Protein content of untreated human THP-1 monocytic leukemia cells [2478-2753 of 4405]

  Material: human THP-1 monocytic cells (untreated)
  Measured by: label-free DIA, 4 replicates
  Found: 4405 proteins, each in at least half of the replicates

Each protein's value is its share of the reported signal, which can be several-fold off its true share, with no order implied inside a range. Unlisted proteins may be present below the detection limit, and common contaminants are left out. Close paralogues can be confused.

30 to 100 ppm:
  ABCF3
  ACADSB
  ACAP2
  ACBD6
  AFF1
  AGO2
  ALDH3B1
  ALDH6A1
  ALKBH4
  ALX1
  AMPD2
  AP3M1
  APAF1
  API5
  ARHGAP32
  ARHGAP35
  ARHGEF12
  ARMCX3
  ARRDC1
  ATAD2B
  ATF6B
  ATM
  ATP13A3
  ATP6V1H
  AUH
  B3GALNT2
  BAZ1B
  BCL2L13
  BLTP3A
  BOD1L1
  BRD4
  BRD7
  BRIX1
  BTAF1
  C4A/C4B
  CABIN1
  CAMK2D
  CCDC47
  CCZ1B/CCZ1
  CEP131
  CHST14
  CLASP1
  CMPK1
  CNOT6L
  COL2A1
  COMMD9
  COQ5
  CPSF2
  CRTAP
  CSTB
  CYTH3
  DAXX
  DCAF13
  DCTN2
  DECR2
  DHX29
  DNAJB12
  DPF2
  DPP8
  E2F4
  EDC3
  EEF1A1/EEF1A1P5
  EEF2K
  EIF3J
  ELAC2
  ELMO2
  EMILIN2
  ENDOG
  EPC2
  ERAL1
  ERCC2
  ERCC4
  ERCC6L
  FAH
  FAM98A
  FANCG
  FARP2
  FBXL12
  FCHSD1
  FIP1L1
  FOCAD
  GABPA
  GALNT12
  GAS6
  GBA1
  GCFC2
  GIT1
  GLS
  GLYR1
  GMPPA
  GNAI3
  GPT2
  GTF3C2
  HDAC2
  HEATR5B
  HEBP1
  HECTD3
  HERC2
  HLTF
  HOXA10
  HPS6
  HS1BP3
  HYPK
  IGBP1
  INPP4A
  INTS5
  IRAK4
  KARS1
  KCTD9
  KIF18B
  KIF4A
  KLF13
  LARP4
  LMAN2L
  LNPEP
  LRCH4
  LRPAP1
  MAEA
  MAN2C1
  MAP3K1
  ME1
  MED17
  MFN2
  MIB2
  MIER1
  MIPEP
  MITD1
  MMP14
  MON1B
  MPPE1
  MRPL14
  MRPL22
  MRPL23
  MRPL24
  MRPS2
  MTMR6
  MTR
  MYBPH
  NCAPG2
  NCF2
  NCKAP1L
  NCKIPSD
  NCOA3
  NDUFA12
  NDUFAF2
  NDUFS8
  NDUFV1
  NELFB
  NID1
  NIT1
  NRBF2
  NSD3
  NSMCE1
  NUCB2
  NUDCD3
  NUDT16
  NUP43
  OTUD4
  OTULIN
  PAK1
  PCNT
  PDCD11
  PDCD7
  PDIA5
  PDS5B
  PICALM
  PIN4
  PLEKHO2
  PLGRKT
  PMM2
  POGLUT1
  POLR3C
  PPFIBP2
  PRPF39
  PSEN1
  RAB23
  RACGAP1
  RALGAPB
  RASA4
  RBBP4
  RBM22
  RBMX2
  RGL2
  RNF220
  RPAP3
  RPF2
  RPL10A
  RPL18A
  RPL32
  RPS6KA1
  RPS6KA3
  RPS7
  RRS1
  RTF1
  RTN3
  RUBCN
  RUNX1
  SAE1
  SART3
  SCAF8
  SEC23A
  SEPTIN7
  SETD3
  SF3B6
  SH2D3C
  SH3GLB2
  SHTN1
  SIRT1
  SLC12A2
  SNRNP70
  SNX11
  SNX17
  SP140L
  SPAG5
  SPECC1
  SPOUT1
  SSR3
  STK3
  STX8
  TAP1
  TBC1D1
  TBC1D22B
  TBC1D9B
  TEC
  TELO2
  TIMP3
  TMA16
  TMEM126A
  TMF1
  TNFAIP8L2
  TOM1
  TOP2B
  TOX4
  TPP1
  TPRN
  TRIM24
  TRIOBP
  TRIP11
  TRMT112
  TRMT61A
  TRNT1
  TWF1
  UBE2K
  UBE3C
  UBLCP1
  UBR3
  UBR5
  UFC1
  UHRF2
  UQCC1
  UQCRB
  UQCRQ
  URGCP
  USE1
  USP28
  VASP
  VPS51
  WASHC3
  WDHD1
  WDR33
  XPNPEP1
  XRN1
  YES1
  YIF1B
  ZC3H18
  ZC3H7B
  ZFYVE19
  ZNF106
  ZNF131
  ZNF24
  ZNF668
  ZNF687
  ZNF768
  ZNG1F/ZNG1C/ZNG1E/…
  ZWINT
  ZYX